# Mouse lung 24 hours after Bothrops jararaca venom versus saline

Mice were injected with Bothrops jararaca venom or with saline, and whole lungs were collected 24 hours after venom. The venom's proteases and phospholipases cause bleeding, coagulopathy and systemic inflammation, which in turn trigger the liver's acute-phase response.

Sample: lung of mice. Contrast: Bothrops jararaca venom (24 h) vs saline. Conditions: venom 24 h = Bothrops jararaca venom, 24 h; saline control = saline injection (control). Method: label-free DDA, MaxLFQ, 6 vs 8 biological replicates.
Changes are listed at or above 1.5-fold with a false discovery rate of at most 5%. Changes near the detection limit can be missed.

Of 2848 proteins tested, 9 were higher and 3 lower in “venom 24 h” than in “saline control”.

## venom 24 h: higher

| Gene name | Protein id | Name | Fold change | Consistent replicates |
| --- | --- | --- | --- | --- |
| Apcs | P12246 | Serum amyloid P-component | 5.4× | 6/6 |
| Itih4 | A6X935 | Inter alpha-trypsin inhibitor, heavy chain 4 | 4.6× | 6/6 |
| Itih3 | Q61704 | Inter-alpha-trypsin inhibitor heavy chain H3 | 2.7× | 6/6 |
| Serpina3n | Q91WP6 | Serine protease inhibitor A3N | 2.5× | 6/6 |
| Apob | E9Q414 | Apolipoprotein B-100 | 2.4× | 6/6 |
| Limd1 | Q9QXD8 | LIM domain-containing protein 1 | 2× | 6/6 |
| C3 | P01027 | Complement C3 | 1.9× | 6/6 |
| Ahsg | P29699 | Alpha-2-HS-glycoprotein | 1.9× | 6/6 |
| Hpx | Q91X72 | Hemopexin | 1.7× | 6/6 |

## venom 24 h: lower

| Symbol | Accession | Name | Fold change | Consistent replicates |
| --- | --- | --- | --- | --- |
| Csnk1a1 | Q8BK63 | Casein kinase I isoform alpha | 2.1× | 5/5 |
| Rbp4 | Q00724 | Retinol-binding protein 4 | 1.7× | 3/3 |
| Mug1 | P28665 | Murinoglobulin-1 | 1.6× | 6/6 |

The increases are dominated by liver-made plasma proteins typical of the mouse acute-phase response, such as serum amyloid P-component, inter-alpha-trypsin inhibitor heavy chains H3 and H4, Serpina3n, hemopexin and complement C3. They may reflect higher blood levels, leakage of plasma into injured lung tissue, or both. Retinol-binding protein 4, which falls during acute inflammation, is lower.